Plasmodium falciparum PF3D7_1456000 – AP2 domain transcription factor, putative

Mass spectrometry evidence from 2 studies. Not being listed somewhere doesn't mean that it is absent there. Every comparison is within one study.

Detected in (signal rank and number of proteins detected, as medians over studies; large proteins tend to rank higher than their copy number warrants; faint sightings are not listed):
- gametocytes; no. 2200 of 4300 (1 study)
- cultured cells; no. 2500 of 3600 (1 study)

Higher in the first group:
- GID1 knockout vs wild type [Plasmodium falciparum parasites in cultured human red blood cells, whole cell lysate]: 1.8x (n=5)
- GID2 knockout vs wild type [Plasmodium falciparum parasites in cultured human red blood cells, whole cell lysate]: 2.3x (n=5)